## Proteome changes in human HAP1 cells after 24 hours of the NUDT5 degrader dNUDT5

HAP1 cells, a near-haploid human line of myeloid leukemia origin, were exposed to 100 nM dNUDT5 or DMSO vehicle for 24 hours and analysed by whole-cell proteomics. dNUDT5 is a cereblon-recruiting degrader that removes NUDT5, a hydrolase of ADP-ribose and other nucleotide sugars. Loss of NUDT5 protects cells from the antimetabolite 6-thioguanine, and the study attributes this to a non-enzymatic role, since inhibiting its catalytic activity does not.

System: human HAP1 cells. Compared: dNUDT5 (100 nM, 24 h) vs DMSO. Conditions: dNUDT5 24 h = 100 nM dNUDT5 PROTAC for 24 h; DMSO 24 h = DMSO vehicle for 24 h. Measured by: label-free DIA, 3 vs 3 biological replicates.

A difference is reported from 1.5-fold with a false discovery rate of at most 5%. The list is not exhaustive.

Of 6215 proteins tested, none was higher and 1 lower in “dNUDT5 24 h” than in “DMSO 24 h”.

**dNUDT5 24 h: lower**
NUDT5 (ADP-sugar pyrophosphatase) [Q9UKK9]: 5.4×, 3/3 agree.

NUDT5 falls about fivefold, a deeper loss than after 6 hours, and it is the only protein reported as lower in this comparison. This is consistent with a selective degrader.